## TBC1D13 (Rab-GAP TBC domain-containing protein) in Gallus gallus [A0A1D5PZ78]

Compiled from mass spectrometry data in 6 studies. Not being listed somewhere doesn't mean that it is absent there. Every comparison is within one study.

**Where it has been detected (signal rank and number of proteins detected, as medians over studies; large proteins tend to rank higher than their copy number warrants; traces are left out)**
• midbrain [#2200 of 5800 (1 study)]
• chondrogenic micromass culture [#3000 of 5900 (1 study)]
• brain [#3500 of 6300 (1 study)]
• liver [#3500 of 5300 (1 study)]
• DT40 cells [#4000 of 6100 (1 study)]

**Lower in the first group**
• chondrogenic micromass cultures from chicken embryonic limb bud chondroprogenitor cells | day 15 vs day 1 of chondrogenic culture | 1.9x (n=3)
• chondrogenic micromass cultures from chicken embryonic limb bud chondroprogenitor cells | day 6 vs day 1 of chondrogenic culture | 2.4x (n=3)

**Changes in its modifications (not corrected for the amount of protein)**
• S184 phosphorylation (A0A1D5PZ78): chicken embryos (blastoderm) | 4 h incubation at 37.8 °C vs diapause | 1.4x higher (n=3)